**ccpA (Catabolite control protein A), Bacillus subtilis [P25144]**

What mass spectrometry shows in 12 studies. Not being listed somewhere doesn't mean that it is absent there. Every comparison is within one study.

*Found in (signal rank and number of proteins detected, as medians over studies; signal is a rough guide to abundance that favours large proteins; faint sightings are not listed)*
spores — #210 of 1500 (2 studies, 190 to 230)
pellicle biofilm — #280 of 2500 (1 study)
cultured cells — #270 of 1700 (8 studies, middle half 220 to 360)
spores and germinating cells — #510 of 1500 (1 study)

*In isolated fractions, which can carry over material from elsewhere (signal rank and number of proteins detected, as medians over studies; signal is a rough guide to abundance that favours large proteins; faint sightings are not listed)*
cultured cells, soluble fraction — #110 of 1700 (1 study)

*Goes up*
ymcA deletion vs wild type, before heat shock, in Bacillus subtilis cultures grown in LB medium at 37 °C: 1.8× (n=3)
ymcA deletion vs (p)ppGpp0 parent, late exponential phase, in Bacillus subtilis 168 cells grown in LB: 1.5× (n=4)

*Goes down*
3% ethanol (60 min) vs untreated, in rsbRA/rsbS stop-codon strain, in Bacillus subtilis PY79 cells with stop codons in rsbRA and rsbS and deletion of other stressosome components: 1.5× (n=3)